Title: SH3GL3 (SH3 domain containing GRB2 like 3, endophilin A3), Macaca mulatta

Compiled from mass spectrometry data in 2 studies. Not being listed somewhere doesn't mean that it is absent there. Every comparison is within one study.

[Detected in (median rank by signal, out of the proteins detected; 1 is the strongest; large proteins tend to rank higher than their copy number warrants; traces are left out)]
• superior temporal gyrus: no. 640 of 6000 (1 study)
• supramarginal gyrus: no. 690 of 6200 (1 study)
• frontal pole: no. 720 of 6000 (1 study)
• hypothalamus: no. 740 of 6100 (1 study)
• hippocampus: no. 1300 of 5800 (1 study)
• entorhinal cortex: no. 690 of 1300 (1 study)
• dorsolateral prefrontal cortex: no. 690 of 1100 (1 study)